CDC42EP2, Cdc42 effector protein 2 in Homo sapiens [O14613]

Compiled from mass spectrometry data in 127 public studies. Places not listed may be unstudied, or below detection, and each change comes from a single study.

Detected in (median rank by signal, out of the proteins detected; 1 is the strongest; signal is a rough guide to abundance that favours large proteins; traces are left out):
cultured adipocytes; #820 of 6000 (1 study)
motor cortex; #860 of 3000 (1 study)
aortic smooth muscle cells; #1300 of 5300 (1 study)
lung endothelial cells; #2100 of 8500 (1 study)
aortic endothelial cells; #2300 of 8600 (1 study)
cardiac endothelial cells; #2300 of 8400 (1 study)
brain endothelial cells; #2300 of 8500 (1 study)
kidney endothelial cells; #2300 of 8500 (1 study)
HCA2 fibroblasts; #1200 of 2000 (1 study)
skin fibroblasts; #2000 of 4700 (4 studies, 1500 to 3400)
liver endothelial cells; #2800 of 8400 (1 study)
blood outgrowth endothelial cells; #2800 of 8300 (1 study)
adipose-derived stem cells; #1700 of 3100 (1 study)
coronary artery endothelial cells; #2200 of 4800 (2 studies, 1000 to 3300)
MelJuSo cells; #2600 of 6700 (1 study)
synovial fibroblasts; #2100 of 4100 (2 studies, 1100 to 3100)
dermal fibroblasts; #2800 of 6400 (3 studies, 2600 to 4300)
substantia nigra; #2600 of 5200 (1 study)
EA.hy926 cells; #3200 of 7900 (2 studies, 2900 to 3600)
cardiac fibroblasts; #2300 of 3900 (1 study)
foreskin fibroblasts; #3300 of 7200 (1 study)
HMEC-1 cells; #2300 of 3300 (1 study)
bronchial epithelial cells (Homo sapiens with Severe acute respiratory syndrome coronavirus 2); #3000 of 5400 (1 study)
KGN cells; #2700 of 4200 (2 studies, 2200 to 3100)
PC-3 cells; #3600 of 7200 (4 studies, 3300 to 4700)
iPSC-derived cardiomyocytes; #3400 of 6500 (1 study)
induced hepatocytes; #3200 of 5900 (1 study)
bronchial epithelial cells (Homo sapiens with Severe acute respiratory syndrome-related coronavirus); #3200 of 5400 (1 study)
A375R cells; #3300 of 5600 (1 study)
endothelial colony forming cells; #4000 of 8300 (1 study)
cholangiocytes; #3800 of 7500 (1 study)
HT-29 cells; #4300 of 9400 (2 studies, 3600 to 5000)
HFF-1 cells; #3800 of 7200 (2 studies, 3700 to 3800)
HUVEC; #3900 of 7500 (4 studies, 2900 to 5200)
BJ-5ta cells; #3700 of 6400 (1 study)
SCaBER cells; #3400 of 5400 (1 study)
T24 cells; #4100 of 7700 (2 studies, 4000 to 4300)
VL-17A cells; #3700 of 6100 (1 study)
cancer-associated fibroblasts; #3900 of 6700 (2 studies, 3500 to 4300)
AC16 cells; #3900 of 6500 (2 studies, 3600 to 4100)
A375 cells; #4100 of 7100 (2 studies, 3900 to 4300)
umbilical vein endothelial cells; #3700 of 5900 (2 studies, 3500 to 4000)
dermal microvascular endothelial cells; #4000 of 6700 (2 studies, 3700 to 4300)
KYSE-270 cells; #4500 of 8300 (1 study)
MDA-MB-231 cells; #4300 of 7700 (7 studies, 3300 to 5500)
U2OS cells; #4500 of 8100 (4 studies, 3200 to 5500)
bronchial epithelial cells; #3700 of 5500 (1 study)
colon organoids; #4400 of 7500 (1 study)
SU.86.86 cells; #4700 of 7900 (1 study)
induced pluripotent stem cells; #4800 of 7900 (3 studies, 3100 to 5100)
mesenchymal stem cells; #4500 of 6900 (2 studies, 4100 to 4800)
HT-1080 cells; #5200 of 8500 (2 studies, 4600 to 5700)
MEG-01 cells; #4900 of 7300 (2 studies, 4800 to 4900)
LX-2 cells; #4900 of 7300 (2 studies, 4700 to 5000)
iPSC-derived endothelial cells; #4700 of 6700 (1 study)
HFFF-TERT fibroblasts (Homo sapiens with Vaccinia virus); #4900 of 7200 (1 study)
HMC3 cells; #5300 of 8200 (1 study)
MCF10A cells; #5500 of 8400 (2 studies, 5000 to 6100)
SW480 cells; #5700 of 8800 (2 studies, 5600 to 5900)
SNU-C5 cells; #5400 of 8000 (1 study)
lentoid bodies; #5700 of 8700 (1 study)
HEK293T cells; #5700 of 8600 (5 studies, 2500 to 7000)
kidney tubular epithelial cells; #6000 of 9200 (1 study)
PANC-1 cells; #5800 of 8600 (1 study)
SNU-C5 cells (Homo sapiens with Escherichia coli); #6000 of 9100 (1 study)
embryonic stem cells; #6200 of 9000 (1 study)
prostate cancer cells; #6600 of 9600 (1 study)

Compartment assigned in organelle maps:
cytosol, including cytoskeleton; HCC827 cells, NCI-H322 cells
actin cytoskeleton; HEK293 cells
cytosol; SGBS adipocytes

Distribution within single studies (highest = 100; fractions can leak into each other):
pleura cancer cell lines 100, thyroid cancer cells 85, stomach cancer cell lines 70, pancreas cancer cell lines 53, down to haematopoietic and lymphoid cancer cell lines 15
foreskin fibroblasts 100, induced pluripotent stem cells 27, embryoid bodies 19
PH5CH hepatocytes 100, SNU-387 cells 50, SNU-182 cells 48, HuH-6 cells 39, down to HepG2 cells 2
PH5CH cells 100, PH5CH-LTm cells 62, PH5CM-LTb1 cells 59, SNU-387 cells 50, down to HepG2 cells 2

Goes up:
CR-1-31-B (10 nM, 36 h) vs DMSO, in human A375 melanoma cells: 2-fold (n=4)
BRAF-inhibitor-resistant A375R vs parental A375, both DMSO-treated, in BRAF-inhibitor-resistant human A375R melanoma cells selected with PLX4032 vs human A375 melanoma cells: 1.7-fold (n=4)
osteogenic induction for 14 days vs growth medium (day 0), mock control cells, in human ASC/TERT1 adipose-derived mesenchymal stem cells carrying an empty vector: 2.8-fold (n=3)
paraquat (100 µM, 24 h) vs untreated, in primary human brain microvascular endothelial cells: quantified only in paraquat (n=3)
SARS-CoV infection vs mock, both vehicle-treated, in primary normal human bronchial epithelial cells (NHBE) grown in culture: 1.6-fold (n=6)
SARS-CoV-2 infection vs mock, both vehicle-treated, in primary normal human bronchial epithelial cells (NHBE) grown in culture: 2-fold (n=6)
TGFB1 (10 ng/mL, 48 h) vs untreated, in human HCCLM3 hepatocellular carcinoma cells: 1.9-fold (n=3)
PHD2 and GSTP1 double knockout vs control, in human HT29 colorectal cancer cells: 1.7-fold (n=3)
Inflachromene (5 days) vs untreated, in proliferative early-passage human IMR90 lung fibroblasts: 2.1-fold (n=3)
DMAG-17 (3 days) vs untreated, in proliferative early-passage human IMR90 lung fibroblasts: 1.9-fold (n=3)
day 2 vs day 0 of neuronal differentiation, in H9 human embryonic stem cells differentiating into induced neurons by NGN2 induction: 1.4-fold (n=2)
day 4 vs day 0 of neuronal differentiation, in H9 human embryonic stem cells differentiating into induced neurons by NGN2 induction: 2.1-fold (n=2)
day 6 vs day 0 of neuronal differentiation, in H9 human embryonic stem cells differentiating into induced neurons by NGN2 induction: 1.8-fold (n=2)
day 8 vs day 0 of neuronal differentiation, in H9 human embryonic stem cells differentiating into induced neurons by NGN2 induction: 1.6-fold (n=2)
day 10 vs day 0 of neuronal differentiation, in H9 human embryonic stem cells differentiating into induced neurons by NGN2 induction: 1.3-fold (n=2)
day 14 of neuronal differentiation vs undifferentiated iPSCs, in human KOLF2.1J iPSCs differentiated into neurons in culture: 2.3-fold (n=5)
day 21 of neuronal differentiation vs undifferentiated iPSCs, in human KOLF2.1J iPSCs differentiated into neurons in culture: 1.8-fold (n=5)
day 4 of differentiation vs day 0 iPSCs, in human Ff-I01 iPSCs differentiated into hepatocyte-like cells in 2D culture: 1.9-fold (n=2)
day 11 of differentiation vs day 0 iPSCs, in human Ff-I01 iPSCs differentiated into hepatocyte-like cells in 2D culture: 2.6-fold (n=3)
day 13 of differentiation vs day 0 iPSCs, in human Ff-I01 iPSCs differentiated into hepatocyte-like cells in 2D culture: 3.1-fold (n=3)
day 17 of differentiation vs day 0 iPSCs, in human Ff-I01 iPSCs differentiated into hepatocyte-like cells in 2D culture: 6.3-fold (n=2)
day 21 of differentiation vs day 0 iPSCs, in human Ff-I01 iPSCs differentiated into hepatocyte-like cells in 2D culture: 3.2-fold (n=3)
chronic BRAF-inhibitor resistant vs parental, both DMSO-treated, in human K029A melanoma cells: 5-fold (n=3)
pitavastatin plus GGPP vs pitavastatin alone, in BRAF-inhibitor resistant cells, in human K029A melanoma cells: 1.7-fold (n=3)
differentiation day 2 (48 h) vs proliferating myoblasts (day -1), in immortalized human KM155C25 skeletal muscle satellite cells: 1.5-fold (n=3)
differentiation day 3 (72 h) vs proliferating myoblasts (day -1), in immortalized human KM155C25 skeletal muscle satellite cells: 1.6-fold (n=3)
differentiation day 4 (96 h) vs proliferating myoblasts (day -1), in immortalized human KM155C25 skeletal muscle satellite cells: 1.8-fold (n=3)
palbociclib (7 days) vs DMSO, in serum-containing medium, in human MDA-MB-231 breast cancer cells: 1.4-fold (n=2)
Zika virus Pf13 (48 h) vs mock-infected, in human primary myoblasts from quadriceps muscle: quantified only in Pf13 48 h (n=3)
PC3 prostate cancer cells vs benign RWPE-1 cells, both in MEM, in human PC3 prostate cancer cells vs human RWPE-1 benign prostate epithelial cells: 17-fold (n=3)
1 mM glyoxal (48 h) vs untreated, in primary human umbilical vein endothelial cells (HUVEC) cultured in vitro: 1.9-fold (n=4)
100 mM ethanol for 48 h vs untreated, in human VL-17A cells (HepG2 derivative overexpressing alcohol dehydrogenase and CYP2E1): 1.8-fold (n=5)

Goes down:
HIV-1 and SARS-CoV-2 co-infection vs mock, in primary human brain astrocytes cultured from healthy cortical tissue: 1.3-fold (n=3)
adipogenic differentiation (14 days) vs undifferentiated, in human bone marrow-derived mesenchymal stromal cells expanded in culture: quantified only in MSC (n=5)
STBD1 siRNA knockdown vs control siRNA, in human clear cell renal cell carcinoma (ccRCC) cell line cells: 1.8-fold (n=3)
STM METTL3 inhibitor vs DMSO, in cultured human cells: 1.3-fold (n=4)
embryoid body differentiation vs undifferentiated stem cells, in embryoid bodies differentiated from human H9 embryonic stem cells vs human H9 embryonic stem cells: 1.3-fold (n=3)
chronic heat stress 39 °C for 1 day vs 37 °C, wild type, in human HEK293T cells: 1.7-fold (n=3)
chronic heat stress 39 °C for 4 days vs 37 °C, wild type, in human HEK293T cells: 2-fold (n=3)
chronic heat stress 39 °C for 1 day vs 37 °C, Hsp90α knockout, in human HEK293T cells: 2.2-fold (n=3)
chronic heat stress 39 °C for 1 day vs 37 °C, Hsp90β knockout, in human HEK293T cells: 1.8-fold (n=3)
chronic heat stress 39 °C for 4 days vs 37 °C, Hsp90β knockout, in human HEK293T cells: 1.5-fold (n=3)
HCMV infection (72 h) vs mock, in wild-type cells, in human HFF-1 foreskin fibroblasts: 1.9-fold (n=4)
HCMV infection (72 h) vs mock, in ZAP knockout cells, in human HFF-1 foreskin fibroblasts: 1.8-fold (n=4)
vaccinia virus 8 h vs 18 h mock, in human HFFF-TERT fibroblasts: 1.3-fold (n=3)
Torin2 (24 h) vs DMSO, in human HMC3 microglial cells: 1.9-fold (n=3)
miR-940 overexpression vs control pre-miR transfection, in human HT-1080 fibrosarcoma cells: quantified only in control miR (n=4)
elesclomol with CuCl2 vs vehicle (DMSO), in human HT-1080 fibrosarcoma cells: 1.3-fold (n=3)
RSL3 vs vehicle (DMSO), in human HT-1080 fibrosarcoma cells: 1.4-fold (n=3)
day 1 vs day 0 of neuronal differentiation, in H9 human embryonic stem cells differentiating into induced neurons by NGN2 induction: 1.8-fold (n=2)
iPSC 201B7 vs parental dermal fibroblasts, in human induced pluripotent stem cells 201B7 vs human dermal fibroblasts HDF1388 in culture: 6.5-fold (n=3)
day 10 of neuronal differentiation vs undifferentiated iPSCs, in human KOLF2.1J iPSCs differentiated into neurons in culture: 2.5-fold (n=5)
pitavastatin (24 h) vs DMSO, in BRAF-inhibitor resistant cells, in human K029A melanoma cells: 1.7-fold (n=3)
pitavastatin (24 h) vs DMSO, in LacZ-expressing cells, in chronically BRAF-inhibitor adapted human K029A melanoma cells: 1.6-fold (n=3)
10-fold excess cysteine vs complete medium (24 h), in human K562 cells: 2.1-fold (n=4)
PRLX-93936 (500 nM, 10 h) vs DMSO, in human PANC-1 pancreatic cancer cells: 1.6-fold (n=3)
RMC-7977 (24 h) vs DMSO, in human PANC-1 pancreatic cancer cells: 1.6-fold (n=3)
RMC-7977 (168 h) vs DMSO, in human PANC-1 pancreatic cancer cells: 1.9-fold (n=3)
5 uM brequinar (24 h) vs DMSO, in human PaTu-8902 pancreatic cancer cells: 1.4-fold (n=3)
5 uM brequinar (24 h) vs DMSO, in human PaTu-8988T pancreatic cancer cells: 1.9-fold (n=3)
JNJ-64619178 plus indisulam (96 h) vs DMSO, in human PSN1 pancreatic cancer cells: 1.6-fold (n=8)
palbociclib alone (enlarged) vs palbociclib plus Torin1 for 6 days, in human RPE1 cells arrested in G1 with palbociclib: 1.4-fold (n=3)
differentiated vs undifferentiated, wild type, in human SH-SY5Y neuroblastoma cells: 5.5-fold (n=3)
SW620 vs SW480 cells, in human SW620 colorectal adenocarcinoma cells vs human SW480 colorectal adenocarcinoma cells: 1.5-fold (n=3)

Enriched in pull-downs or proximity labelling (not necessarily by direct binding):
wild-type KRAS PhastID pull-down vs no-bait control, in PhastID proximity-labeling streptavidin pull-downs from human A549 cells: 22-fold (n=3)
KRAS G12C PhastID pull-down vs no-bait control, in PhastID proximity-labeling streptavidin pull-downs from human A549 cells: 18-fold (n=3)
KRAS G12D PhastID pull-down vs no-bait control, in PhastID proximity-labeling streptavidin pull-downs from human A549 cells: 15-fold (n=3)
KRAS G12V PhastID pull-down vs no-bait control, in PhastID proximity-labeling streptavidin pull-downs from human A549 cells: 13-fold (n=3)
TYK2-TurboID vs TurboID-GFP-NES, no IFN-α2, in streptavidin pull-downs of biotinylated proteins from human MRC-5/hTERT lung fibroblasts expressing TurboID fusions: 9.2-fold (n=3)
TYK2-TurboID vs TurboID-GFP-NES, both with IFN-α2 for 20 min, in streptavidin pull-downs of biotinylated proteins from human MRC-5/hTERT lung fibroblasts expressing TurboID fusions: 8.7-fold (n=3)
TYK2-TurboID vs TurboID-GFP-NES, both with IFN-α2 for 120 min, in streptavidin pull-downs of biotinylated proteins from human MRC-5/hTERT lung fibroblasts expressing TurboID fusions: 11-fold (n=3)

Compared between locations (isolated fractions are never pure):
fibroblasts vs iPSCs, in Homo sapiens: 3.7-fold higher (n=3)
HepG2 cells vs PH5CH hepatocytes, in Homo sapiens: 40-fold lower (n=3)
HLE cells vs PH5CH hepatocytes, in Homo sapiens: 4.1-fold lower (n=3)
fibroblast-like synoviocytes vs mesenchymal stromal cells, in Homo sapiens: 3.9-fold higher (n=5)

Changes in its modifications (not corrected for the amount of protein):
S101 phosphorylation (O14613): 10% serum (10 min) vs untreated, in human BT-474 cells: 3.8-fold higher (n=4)
S101 phosphorylation (O14613): 10% serum (10 min) vs untreated, in human cardiac myocytes (HCM) in culture: 26-fold higher (n=4)
S101 phosphorylation (O14613): DYRK1B-SFB overexpression (doxycycline, 36 h) vs DYRK1B control line, in human RPE1 epithelial cells: 1.5-fold higher (n=2)
S109 phosphorylation (O14613): 10% serum (10 min) vs untreated, in human HaCaT cells: 2.1-fold lower (n=4)
S109 phosphorylation (O14613): insulin (10 nM, 15 min) vs unstimulated, in human SH-SY5Y neuroblastoma cells, serum-starved for 4 h: 4.7-fold higher (n=5)
S109 phosphorylation (O14613): IGF-1 (10 nM, 15 min) vs unstimulated, in human SH-SY5Y neuroblastoma cells, serum-starved for 4 h: 4.8-fold higher (n=6)
S109 phosphorylation (O14613): 1Ins analog (10 nM, 15 min) vs unstimulated, in human SH-SY5Y neuroblastoma cells, serum-starved for 4 h: 5.4-fold higher (n=6)
S109 phosphorylation (O14613): 8 days vs 0 min of differentiation, in human pluripotent stem cells differentiating into cerebral organoids: 1.3-fold higher (n=4)
S141 phosphorylation (O14613): 10% serum (10 min) vs untreated, in human BT-474 cells: 1.9-fold higher (n=4)
S141 phosphorylation (O14613): 10% serum (10 min) vs untreated, in human cardiac myocytes (HCM) in culture: 2.6-fold higher (n=4)
S141 phosphorylation (O14613): 10% serum (10 min) vs untreated, in human DLD-1 cells: 3.3-fold higher (n=4)
S141 phosphorylation (O14613): hypoxia and glucose deprivation vs normoxia and glucose-replete, in human T24 bladder cancer cells: 2.3-fold lower (n=3)
T137 phosphorylation (O14613): 10% serum (10 min) vs untreated, in human BT-474 cells: 2.7-fold higher (n=4)
T137 phosphorylation (O14613): 10% serum (10 min) vs untreated, in human cardiac myocytes (HCM) in culture: 2.4-fold higher (n=4)
T137 phosphorylation (O14613): 2 µM rosiglitazone vs solvent control, in differentiated human SGBS adipocytes at day 12: quantified only in solvent (n=4)
T137 phosphorylation (O14613): hypoxia and glucose deprivation vs normoxia and glucose-replete, in human T24 bladder cancer cells: 2.3-fold lower (n=3)